**sucD (Succinate--CoA ligase [ADP-forming] subunit alpha), Bordetella pertussis**

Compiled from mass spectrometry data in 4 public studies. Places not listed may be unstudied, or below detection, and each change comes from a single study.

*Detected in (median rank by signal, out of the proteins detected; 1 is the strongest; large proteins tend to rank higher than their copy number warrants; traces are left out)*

* cultured cells | rank 59 of 1500 (4 studies, 28 to 160)

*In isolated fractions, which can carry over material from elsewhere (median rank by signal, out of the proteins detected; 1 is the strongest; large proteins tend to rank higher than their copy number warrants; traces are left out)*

* cultured cells, culture medium | rank 78 of 710 (1 study)

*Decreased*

* hfq deletion vs wild type, both in iron-replete medium, in Bordetella pertussis Tohama I cultured in Steiner-Scholte medium: 1.6-fold (n=4)